fmt (Methionyl-tRNA formyltransferase) in Pseudomonas putida

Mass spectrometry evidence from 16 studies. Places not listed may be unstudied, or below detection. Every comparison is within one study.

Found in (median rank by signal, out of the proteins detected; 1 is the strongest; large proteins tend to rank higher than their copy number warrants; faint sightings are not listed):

- cultured cells: rank 930 of 2000 (16 studies, middle half 850 to 1000)

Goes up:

- genome-reduced Pseudomonas putida KT2440 SEM1.4 cells grown on acetate minimal medium; acetate-evolved clone vs parental strain, both grown in 100 mM acetate: 1.7× (n=4)
- genome-reduced Pseudomonas putida KT2440 SEM1.4 cells grown on acetate minimal medium; gacA E197K and fabB L77P double mutant vs parental strain, both grown in 100 mM acetate: 1.8× (n=4)

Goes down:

- Pseudomonas putida KT2440 wild-type strain cultures; acetate vs glucose as carbon source: 4× (n=3)